Title: Rv3207c (Conserved protein), Mycobacterium tuberculosis [O05859]

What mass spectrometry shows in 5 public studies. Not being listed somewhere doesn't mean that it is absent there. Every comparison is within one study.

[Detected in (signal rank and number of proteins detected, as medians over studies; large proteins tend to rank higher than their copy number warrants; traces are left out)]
- cultured cells — rank 1000 of 2000 (3 studies, 110 to 1400)

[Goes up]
- culture filtrate of Mycobacterium tuberculosis clinical isolate S169 cultures | acid stress pH 4.5 vs pH 6.5 | 1.7-fold (n=3)

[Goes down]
- Mycobacterium tuberculosis H37Rv cultured in Middlebrook 7H9 broth | DETA/NO (20 h) vs untreated | 2.3-fold (n=3)